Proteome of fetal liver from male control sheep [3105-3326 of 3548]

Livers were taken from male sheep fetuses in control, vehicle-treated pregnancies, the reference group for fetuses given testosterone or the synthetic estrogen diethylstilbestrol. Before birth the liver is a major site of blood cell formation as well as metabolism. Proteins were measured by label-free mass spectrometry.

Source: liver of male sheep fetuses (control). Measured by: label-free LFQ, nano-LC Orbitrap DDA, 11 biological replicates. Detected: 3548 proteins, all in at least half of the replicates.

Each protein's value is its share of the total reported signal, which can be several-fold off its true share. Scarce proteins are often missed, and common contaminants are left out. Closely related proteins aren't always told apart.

Gene,Accession,Name,Matched species,Share (ppm),Found in
COQ8A,W5NTS5,Coenzyme Q8A,Ovis aries,4.5,8/11
SAFB,F1S7J6,Scaffold attachment factor B,Sus scrofa,4.5,6/11
ACSS3,A7MB45,"Acyl-CoA synthetase short-chain family member 3, mitochondrial",Bos taurus,4.5,10/11
TMEM167A,Q148I3,Protein kish-A,Bos taurus,4.5,10/11
FAM36A,Q32KU7,"COX20, cytochrome c oxidase assembly factor",Bos taurus,4.5,8/11
XDH,W5PMT0,Xanthine dehydrogenase,Ovis aries,4.5,10/11
CPNE2,A0A287AKE4,Copine 2,Sus scrofa,4.5,7/11
GPRC5C,Q2YDG0,G-protein coupled receptor family C group 5 member C,Bos taurus,4.5,11/11
ARFIP1,A0A287B8Z3,Uncharacterized protein,Sus scrofa,4.5,8/11
RBP5,W5P2E0,Retinol binding protein 5,Ovis aries,4.5,11/11
CLCC1,W5QCG3,Chloride channel CLIC like 1,Ovis aries,4.5,8/11
ITGA1,W5PEN0,Integrin subunit alpha 1,Ovis aries,4.4,7/11
gag-pro-pol,A0A140JT12,Gag-pro-pol polyprotein,Bovine leukemia virus,4.4,6/11
BPGM,W5PCW4,Phosphoglycerate mutase,Ovis aries,4.4,7/11
TMCO1,Q3T0N3,Calcium load-activated calcium channel,Bos taurus,4.4,9/11
GSPT2,F1RUJ9,G1 to S phase transition 2,Sus scrofa,4.4,10/11
BABAM2,A6QQW8,BRISC and BRCA1-A complex member 2,Bos taurus,4.4,6/11
FBXO7,Q2T9S7,F-box only protein 7,Bos taurus,4.4,9/11
CCDC124,F1S924,Coiled-coil domain containing 124,Sus scrofa,4.4,10/11
CSK,A0A286ZMV7,Tyrosine-protein kinase,Sus scrofa,4.4,9/11
FDXR,W5PQT9,"NADPH:adrenodoxin oxidoreductase, mitochondrial",Ovis aries,4.4,9/11
BTD,W5Q0V2,Biotinidase,Ovis aries,4.3,7/11
CSTF2,Q8HXM1,Cleavage stimulation factor subunit 2,Bos taurus,4.3,11/11
LOC101119087,W5NV24,Uncharacterized protein,Ovis aries,4.3,8/11
W5QCI8,W5QCI8,Uncharacterized protein,Ovis aries,4.3,9/11
ABCB11,E1BGI0,ATP binding cassette subfamily B member 11,Bos taurus,4.3,6/11
ACSL1,A0A287BMY7,Uncharacterized protein,Sus scrofa,4.3,6/11
ADPRS,Q3SYV9,ADP-ribosylhydrolase ARH3,Bos taurus,4.3,7/11
TANGO2,Q29RZ5,Transport and Golgi organization protein 2 homolog,Bos taurus,4.3,9/11
B5A5A9,B5A5A9,Tapasin,Ovis aries,4.3,8/11
W5PJ63,W5PJ63,Hypoxanthine phosphoribosyltransferase,Ovis aries,4.3,9/11
CPEB4,A7Z087,CPEB4 protein,Bos taurus,4.3,7/11
NUBP1,W5P7E1,Cytosolic Fe-S cluster assembly factor NUBP1,Ovis aries,4.3,6/11
RAB8B,Q2HJI8,Ras-related protein Rab-8B,Bos taurus,4.3,6/11
ARL1,Q2YDM1,ADP-ribosylation factor-like protein 1,Bos taurus,4.3,9/11
PALLD,W5Q1W7,"Palladin, cytoskeletal associated protein",Ovis aries,4.3,8/11
KEL,W5Q789,"Kell blood group, metallo-endopeptidase",Ovis aries,4.2,6/11
LOC101121298,W5P3K5,Uncharacterized protein,Ovis aries,4.2,7/11
ACSL3,W5QGN0,Acyl-CoA synthetase long chain family member 3,Ovis aries,4.2,8/11
SACM1L,A6QL88,Phosphatidylinositol-3-phosphatase SAC1,Bos taurus,4.2,10/11
SGK3,W5Q8T6,Uncharacterized protein,Ovis aries,4.2,8/11
LOC514658,E1BG19,Sulfotransferase,Bos taurus,4.2,8/11
PML,W5P283,Promyelocytic leukemia,Ovis aries,4.2,9/11
HSD17B6,Q3T001,17-beta-hydroxysteroid dehydrogenase type 6,Bos taurus,4.2,8/11
WDR12,Q0VC24,Ribosome biogenesis protein WDR12,Bos taurus,4.2,8/11
CDK1,P48734,Cyclin-dependent kinase 1,Bos taurus,4.1,6/11
SELENOO,G3X686,Uncharacterized protein,Bos taurus,4.1,6/11
CSTF2T,F1SD01,Cleavage stimulation factor subunit 2 tau variant,Sus scrofa,4.1,8/11
DDX31,A0A287BCF2,RNA helicase,Sus scrofa,4.1,8/11
LOC101107508,W5P0U3,Uncharacterized protein,Ovis aries,4.1,7/11
BABAM1,Q08E57,BRISC and BRCA1-A complex member 1,Bos taurus,4.1,9/11
TARS2,A0A287B5Q3,"Threonyl-tRNA synthetase 2, mitochondrial (putative)",Sus scrofa,4.1,8/11
SRSF4,F1STL4,Uncharacterized protein,Sus scrofa,4.1,6/11
DCTPP1,Q32KY6,dCTP pyrophosphatase 1,Bos taurus,4.1,11/11
PGM2,A6QQ11,PGM2 protein,Bos taurus,4.1,6/11
AceCS2,Q9BEA3,Acetyl-coenzyme A synthetase,Bos taurus,4.1,7/11
PIN4,A6QPY8,Peptidyl-prolyl cis-trans isomerase NIMA-interacting 4,Bos taurus,4.1,9/11
SRSF11,Q148M1,Serine and arginine rich splicing factor 11,Bos taurus,4.1,9/11
BROX,F1MU85,BRO1 domain and CAAX motif containing,Bos taurus,4,9/11
MCMBP,F1S413,Uncharacterized protein,Sus scrofa,4,8/11
SDR39U1,Q17QH8,Epimerase family protein SDR39U1,Bos taurus,4,11/11
NT5C3B,F1MLB9,5-nucleotidase,Bos taurus,4,9/11
HSPB8,Q5EAC9,Heat shock protein beta-8,Bos taurus,4,11/11
MEST,Q2HJM9,Mesoderm-specific transcript homolog protein,Bos taurus,4,10/11
BSDC1,Q3SX22,BSD domain-containing protein 1,Bos taurus,4,10/11
GLTP,P68266,Glycolipid transfer protein,Bos taurus,4,9/11
DPF3,F6SJG9,Double PHD fingers 3,Equus caballus,4,9/11
TERF2IP,F1S459,Uncharacterized protein,Sus scrofa,4,9/11
FAM8A1,A2VE72,Family with sequence similarity 8 member A1,Bos taurus,4,9/11
CCDC25,Q3SZX8,Coiled-coil domain-containing protein 25,Bos taurus,4,6/11
F7CZQ1,F7CZQ1,Uncharacterized protein,Equus caballus,4,7/11
KIF23,A5D7N6,Kinesin-like protein,Bos taurus,4,6/11
PEF1,A0A287AG15,Penta-EF-hand domain containing 1,Sus scrofa,4,10/11
LOC101103862,W5P9M9,Uncharacterized protein,Ovis aries,3.9,8/11
IGHM,W5NXW9,Immunoglobulin heavy constant mu,Ovis aries,3.9,6/11
LOC101122819,W5P1Y8,Uncharacterized protein,Ovis aries,3.9,6/11
ARSB,A6QLZ3,ARSB protein,Bos taurus,3.9,10/11
APBA3,Q3ZBV5,"Amyloid beta (A4) protein-binding, family A, member 3",Bos taurus,3.9,7/11
POLR2E,Q2T9T3,"DNA-directed RNA polymerases I, II, and III subunit RPABC1",Bos taurus,3.9,7/11
C1QA,W5PDS4,Complement C1q A chain,Ovis aries,3.9,8/11
FTO,A7UHZ3,Fat mass and obesity associated,Ovis aries,3.9,11/11
SEC16B,W5Q1U2,Protein transport protein sec16,Ovis aries,3.9,9/11
A0A286ZVQ6,A0A286ZVQ6,Uncharacterized protein,Sus scrofa,3.9,7/11
GDA,W5PT80,Guanine deaminase,Ovis aries,3.9,11/11
pol,P16901,Pol polyprotein,Ovine maedi visna related virus,3.9,9/11
TSTD1,W5PHQ8,Uncharacterized protein,Ovis aries,3.9,8/11
AP3S1,Q2YDH6,AP-3 complex subunit sigma-1,Bos taurus,3.9,7/11
AFM,F1RUM1,Afamin,Sus scrofa,3.9,6/11
PHKA2,A0A286ZQP9,Phosphorylase b kinase regulatory subunit,Sus scrofa,3.9,7/11
LRRC40,F1MHE7,Leucine rich repeat containing 40,Bos taurus,3.9,6/11
SAA1,P42819,Serum amyloid A protein,Ovis aries,3.9,6/11
CAP2,W5PQG5,Adenylyl cyclase-associated protein,Ovis aries,3.9,6/11
DNPH1,W5P8E1,2-deoxynucleoside 5-phosphate N-hydrolase 1,Ovis aries,3.9,6/11
MCRIP1,W5Q9P9,MAPK regulated corepressor interacting protein 1,Ovis aries,3.9,6/11
G3N234,G3N234,Uncharacterized protein,Bos taurus,3.8,6/11
UFSP2,W5PD74,UFM1 specific peptidase 2,Ovis aries,3.8,7/11
FUCA1,W5PAQ4,"Fucosidase, alpha-L- 1, tissue",Ovis aries,3.8,9/11
NIPSNAP2,F6SCB6,Nipsnap homolog 2,Equus caballus,3.8,10/11
PKLR,Q1JPG7,Pyruvate kinase,Bos taurus,3.8,6/11
PDE12,W5PVZ8,Phosphodiesterase 12,Ovis aries,3.8,8/11
TNPO3,A5D7C4,Transportin 3,Bos taurus,3.8,11/11
ADA,W5P207,Adenosine deaminase,Ovis aries,3.7,10/11
EXOC2,W5NZD0,Exocyst complex component 2,Ovis aries,3.7,10/11
STUB1,A0A287BGG6,STIP1 homology and U-box containing protein 1,Sus scrofa,3.7,8/11
GPX4,P36968,Phospholipid hydroperoxide glutathione peroxidase,Sus scrofa,3.7,6/11
GPR182,F6ZGA7,G protein-coupled receptor 182,Equus caballus,3.7,8/11
RABGGTA,Q5EA80,Geranylgeranyl transferase type-2 subunit alpha,Bos taurus,3.7,7/11
PRIM2,W5P6L0,DNA primase large subunit,Ovis aries,3.6,8/11
NDUFB1,Q02378,NADH dehydrogenase [ubiquinone] 1 beta subcomplex subunit 1,Bos taurus,3.6,6/11
HCLS1,Q3SYW3,Hematopoietic cell-specific Lyn substrate 1,Bos taurus,3.6,10/11
RB1,F1MD46,RB transcriptional corepressor 1,Bos taurus,3.6,10/11
TMBIM6,Q0V882,Bax inhibitor 1,Bos taurus,3.6,9/11
GPATCH4,W5P7Z9,G-patch domain containing 4,Ovis aries,3.6,9/11
TMEM63B,W5PFQ3,Transmembrane protein 63B,Ovis aries,3.6,11/11
RAB3IL1,W5PXS1,RAB3A interacting protein like 1,Ovis aries,3.6,9/11
40,Q66643,DNA helicase/primase complex-associated protein,Equine herpesvirus 2,3.6,7/11
RRAGA,Q3SX43,Ras-related GTP-binding protein A,Bos taurus,3.6,8/11
RAB11B,Q3MHP2,Ras-related protein Rab-11B,Bos taurus,3.5,6/11
LOC101110134,W5NRG4,Uncharacterized protein,Ovis aries,3.5,7/11
GLYAT,Q2KIR7,Glycine N-acyltransferase,Bos taurus,3.5,7/11
RBMS1,Q3ZBP3,"RNA-binding motif, single-stranded-interacting protein 1",Bos taurus,3.5,7/11
STEAP3,F1MYP9,Uncharacterized protein,Bos taurus,3.5,7/11
HSD17B6,F6Z3K6,Hydroxysteroid 17-beta dehydrogenase 6,Equus caballus,3.5,7/11
FAM129A,W5NZ80,Family with sequence similarity 129 member A,Ovis aries,3.5,6/11
S100A4,P35466,Protein S100-A4,Bos taurus,3.4,6/11
TBCD,W5Q3B4,Tubulin folding cofactor D,Ovis aries,3.4,9/11
MAP1S,A6QQ70,Microtubule-associated protein 1S,Bos taurus,3.4,9/11
SERHL2,W5QCE0,Serine hydrolase like 2,Ovis aries,3.4,11/11
GABARAPL2,P60519,Gamma-aminobutyric acid receptor-associated protein-like 2,Bos taurus,3.4,11/11
DDX23,F6YGK9,DEAD-box helicase 23,Equus caballus,3.4,7/11
SCAMP2,A6QR35,Secretory carrier-associated membrane protein,Bos taurus,3.4,7/11
ERAP1,W5Q8S5,Aminopeptidase,Ovis aries,3.4,8/11
LRRFIP1,W5QCH4,LRR binding FLII interacting protein 1,Ovis aries,3.4,11/11
NHLRC2,W5PW44,NHL repeat containing 2,Ovis aries,3.4,7/11
PSMB10,Q1W2K3,Proteasome subunit beta type,Sus scrofa,3.3,8/11
SLC29A1,G1DFU4,Solute carrier family 29 member 1,Capra hircus,3.3,11/11
NCOA5,F6TDW3,Nuclear receptor coactivator 5,Equus caballus,3.3,10/11
UBE4A,F6SDQ8,Ubiquitination factor E4A,Equus caballus,3.3,7/11
IFITM3,A0A0A0U7W6,Interferon-induced transmembrane protein 3,Capra hircus,3.3,7/11
TTC39C,W5PCF6,Tetratricopeptide repeat domain 39C,Ovis aries,3.3,9/11
FAM62A,A0JN43,Extended synaptotagmin 1,Bos taurus,3.3,9/11
LOC540615,E1BJU8,UDP-glucuronosyltransferase,Bos taurus,3.3,7/11
ME1,B5SZL5,Malic enzyme,Ovis aries,3.3,7/11
STK24,A0A287B723,Serine/threonine kinase 24,Sus scrofa,3.3,10/11
SLC16A1,Q0PD85,Monocarboxylate transporter 1,Capra hircus,3.3,11/11
SF3B5,Q56K13,Splicing factor 3B subunit 5,Bos taurus,3.3,9/11
PPFIBP2,W5Q2W6,PPFIA binding protein 2,Ovis aries,3.3,9/11
PTPN23,E1BIU7,"Protein tyrosine phosphatase, non-receptor type 23",Bos taurus,3.3,7/11
PRUNE1,W5QIC3,Prune exopolyphosphatase 1,Ovis aries,3.3,9/11
SMARCB1,W5PUS4,"SWI/SNF related, matrix associated, actin dependent regulator of chromatin, subfamily b, member 1",Ovis aries,3.3,7/11
ARHGAP17,F1N458,Rho GTPase activating protein 17,Bos taurus,3.3,9/11
RBM10,W5PW36,RNA binding motif protein 10,Ovis aries,3.2,7/11
ARMC8,Q2KI54,Armadillo repeat-containing protein 8,Bos taurus,3.2,11/11
PEX5,Q1RMV0,Peroxisomal targeting signal 1 receptor,Bos taurus,3.2,6/11
RBM25,F7BHK6,RNA binding motif protein 25,Equus caballus,3.2,6/11
SLITRK4,F1RQ64,SLIT and NTRK like family member 4,Sus scrofa,3.2,8/11
TMX2,Q2TBU2,Thioredoxin-related transmembrane protein 2,Bos taurus,3.2,7/11
MT-CO1,P00396,Cytochrome c oxidase subunit 1,Ovis aries,3.2,7/11
DYNLT1,P63171,Dynein light chain Tctex-type 1,Bos taurus,3.2,7/11
LDAH,W5Q7F1,Lipid droplet associated hydrolase,Ovis aries,3.2,6/11
ARFIP1,W5P0E0,ADP ribosylation factor interacting protein 1,Ovis aries,3.2,9/11
ALDH1A1,I3LRS5,Aldehyde dehydrogenase 1 family member A1,Sus scrofa,3.2,9/11
KHK,W5QCS8,Ketohexokinase,Ovis aries,3.1,7/11
ADH1C,Q2T9S5,ADH1C protein,Bos taurus,3.1,10/11
MRPL27,Q32PC3,Large ribosomal subunit protein bL27m,Bos taurus,3.1,9/11
DSG2,W5P8U8,Desmoglein 2,Ovis aries,3.1,7/11
WIPF1,W5NQ23,WAS/WASL interacting protein family member 1,Ovis aries,3.1,10/11
HSPH1,Q0IIM3,Heat shock protein 105 kDa,Bos taurus,3.1,10/11
VPS4A,G3X8E2,Uncharacterized protein,Bos taurus,3.1,7/11
LOC101110727,W5Q9K7,Uncharacterized protein,Ovis aries,3.1,6/11
PCM1,E1BC93,Pericentriolar material 1,Bos taurus,3.1,9/11
EMC2,Q5E993,ER membrane protein complex subunit 2,Bos taurus,3,11/11
BREH1,Q5MYB8,Carboxylic ester hydrolase,Bos taurus,3,8/11
RIC8A,Q5E9J8,Chaperone Ric-8A,Bos taurus,3,9/11
EMC3,Q3ZCB8,ER membrane protein complex subunit 3,Bos taurus,3,6/11
HSPB6,A0A140T8A1,Heat shock protein family B (small) member 6,Bos taurus,3,8/11
FES,W5PSX7,Tyrosine-protein kinase,Ovis aries,3,6/11
GTPBP4,I3LJI6,Nucleolar GTP-binding protein 1,Sus scrofa,3,6/11
F9,P00741,Coagulation factor IX,Bos taurus,3,9/11
LOC101115083,W5NSD7,Uncharacterized protein,Ovis aries,3,6/11
PEMT,Q7YRH6,Phosphatidylethanolamine N-methyltransferase,Bos taurus,3,11/11
BZW2,W5PGD6,Basic leucine zipper and W2 domains 2,Ovis aries,3,10/11
ALCAM,Q9BH13,CD166 antigen,Bos taurus,3,7/11
Apaf-1,A0A0F6QJN8,Apoptotic protease-activating factor 1,Capra hircus,2.9,11/11
MVD,Q0P570,Diphosphomevalonate decarboxylase,Bos taurus,2.9,6/11
GOLM1,W5PG72,Golgi membrane protein 1,Ovis aries,2.9,8/11
ESAM,W5PLX4,Endothelial cell adhesion molecule,Ovis aries,2.9,9/11
PRRC2A,W5PCR1,Proline rich coiled-coil 2A,Ovis aries,2.9,8/11
MAN1B1,G3MXQ8,"alpha-1,2-Mannosidase",Bos taurus,2.9,9/11
TGM2,P51176,Protein-glutamine gamma-glutamyltransferase 2,Bos taurus,2.9,6/11
GOLT1B,Q2YDE3,Vesicle transport protein GOT1B,Bos taurus,2.9,8/11
ASF1B,Q17QJ0,Histone chaperone ASF1B,Bos taurus,2.9,10/11
RPS26,W5QE09,40S ribosomal protein S26,Ovis aries,2.9,11/11
PLAGL1,F6R951,PLAG1 like zinc finger 1,Bos taurus,2.9,7/11
SAAL1,E1BD67,Serum amyloid A like 1,Bos taurus,2.9,9/11
C6orf132,A0A286ZRH1,Chromosome 6 open reading frame 132,Sus scrofa,2.9,7/11
MAP1B,W5P563,Microtubule associated protein 1B,Ovis aries,2.9,7/11
FKBP15,F1MNV8,Peptidylprolyl isomerase,Bos taurus,2.9,6/11
BRCC3,F6YDL8,BRCA1/BRCA2-containing complex subunit 3,Equus caballus,2.8,7/11
EXOSC1,W5PK98,Exosome component 1,Ovis aries,2.8,9/11
SRPK1,E1BNV4,SRSF protein kinase 1,Bos taurus,2.8,10/11
LOC101118441,W5NWR1,Uncharacterized protein,Ovis aries,2.8,9/11
C16orf62,W5PRQ6,Chromosome 16 open reading frame 62,Ovis aries,2.8,6/11
CDK2,Q5E9Y0,Cyclin-dependent kinase 2,Bos taurus,2.8,6/11
DPP7,A6QNX2,DPP7 protein,Bos taurus,2.8,7/11
LOC101104832,W5PHB2,Sulfotransferase,Ovis aries,2.8,9/11
CC2D1B,W5P524,Coiled-coil and C2 domain containing 1B,Ovis aries,2.7,9/11
XPOT,A0A287A547,Exportin for tRNA,Sus scrofa,2.7,8/11
UBE2Z,F6U401,Ubiquitin conjugating enzyme E2 Z,Equus caballus,2.7,8/11
TRAF6,W5QCP4,TNF receptor associated factor 6,Ovis aries,2.7,6/11
W5Q082,W5Q082,Uncharacterized protein,Ovis aries,2.7,6/11
CPSF3,I3LKR1,Cleavage and polyadenylation specific factor 3,Sus scrofa,2.7,9/11
REXO2,A2VE52,"Oligoribonuclease, mitochondrial",Bos taurus,2.7,10/11
RAB8A,A4FV54,Ras-related protein Rab-8A,Bos taurus,2.7,6/11
ARID3A,E1BGZ3,AT-rich interaction domain 3A,Bos taurus,2.7,8/11
ANO6,W5QE82,Anoctamin,Ovis aries,2.6,10/11
GNA13,A0A287BC83,G protein subunit alpha 13,Sus scrofa,2.6,8/11
CASP8,W5Q635,Caspase 8,Ovis aries,2.6,6/11
ARSA,Q08DD1,Arylsulfatase A,Bos taurus,2.6,8/11
CHPT1,Q1LZE6,Cholinephosphotransferase 1,Bos taurus,2.6,6/11
SERPINA10,W5PZH5,Serpin family A member 10,Ovis aries,2.6,11/11
PRUNE2,F7BGX9,Prune homolog 2,Equus caballus,2.6,6/11